# lomR – Putative protein LomR in Escherichia coli

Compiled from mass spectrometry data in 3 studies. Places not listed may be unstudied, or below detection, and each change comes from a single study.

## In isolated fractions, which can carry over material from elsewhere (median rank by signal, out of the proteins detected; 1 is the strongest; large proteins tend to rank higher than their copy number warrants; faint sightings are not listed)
cultured cells, extracellular vesicles [#93 of 580 (1 study)]

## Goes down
Escherichia coli ATCC 25922 grown to early stationary phase in Mueller-Hinton broth | nitroxoline-resistant mutant M1 vs wild type | 1.7-fold (n=4)
Escherichia coli ATCC 25922 grown to early stationary phase in Mueller-Hinton broth | nitroxoline-resistant mutant M7 vs wild type | 1.6-fold (n=4)

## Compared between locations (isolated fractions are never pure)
Escherichia coli cultured cells | outer membrane vesicles vs parent whole bacteria | quantified only in OMVs (n=3)